## PFP-ALPHA Pyrophosphate--fructose 6-phosphate 1-phosphotransferase subunit alpha in Triticum aestivum

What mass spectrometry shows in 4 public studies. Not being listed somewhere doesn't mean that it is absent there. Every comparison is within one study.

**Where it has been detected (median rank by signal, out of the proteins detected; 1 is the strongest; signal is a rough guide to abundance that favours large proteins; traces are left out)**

• root — rank 57 of 6100 (1 study)
• wheat flour — rank 210 of 1900 (1 study)
• endosperm transfer cells — rank 150 of 900 (1 study)
• sub-aleurone — rank 160 of 710 (1 study)
• starchy endosperm — rank 180 of 830 (1 study)
• sourdough bread (microbial community with Triticum aestivum) — rank 330 of 1800 (1 study)
• leaf — rank 520 of 4100 (1 study)
• yeast bread (Triticum aestivum with Saccharomyces cerevisiae) — rank 320 of 1400 (1 study)
• sourdough (microbial community with Triticum aestivum) — rank 500 of 2500 (1 study)
• aleurone — rank 480 of 810 (1 study)

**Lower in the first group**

• leaves of hydroponically grown wheat seedlings (cultivar Leningradskaya 6); drought (20% PEG-6000, 8 days) vs control: 1.6-fold (n=3)